## Zfhx2 Zinc finger homeobox protein 2, Mus musculus

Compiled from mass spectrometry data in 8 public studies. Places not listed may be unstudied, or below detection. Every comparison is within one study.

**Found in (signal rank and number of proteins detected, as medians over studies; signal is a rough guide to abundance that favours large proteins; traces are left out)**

- MIN6 cells  #2200 of 8300 (1 study)
- embryonic stem cells  #3200 of 7000 (2 studies, 3100 to 3200)

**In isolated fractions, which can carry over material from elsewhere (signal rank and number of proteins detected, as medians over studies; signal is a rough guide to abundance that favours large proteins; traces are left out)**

- embryonic stem cells, nuclear extract  #1100 of 3800 (1 study)

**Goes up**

- primary hepatocytes isolated from mouse liver, cultured | Lrrc58 siRNA B vs scramble siRNA | 1.7-fold (n=5)

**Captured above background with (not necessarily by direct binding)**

- streptavidin pull-downs from mouse embryonic stem cells stably expressing BirA* fusion proteins | BirA*-LSD1 pull-down vs BirA*-NLS, retinoic acid for 66 h | 12-fold (n=4)

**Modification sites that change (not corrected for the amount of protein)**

- S1118 phosphorylation (Q2MHN3): mouse Ba/F3 pro-B cells expressing JAK2 | ruxolitinib and EPO vs EPO alone, wild-type JAK2 | 1.6-fold lower (n=4)
- S1118 phosphorylation (Q2MHN3): mouse embryonic stem cells (E14TG2a) differentiated towards epiblast-like cells | 72 h of epiblast-like cell induction vs untreated | 3.4-fold lower (n=4)
- S1122 phosphorylation (Q2MHN3): mouse Ba/F3 pro-B cells expressing JAK2 V617F | Ybx1 shRNA knockdown vs non-targeting shRNA | 1.5-fold higher (n=4)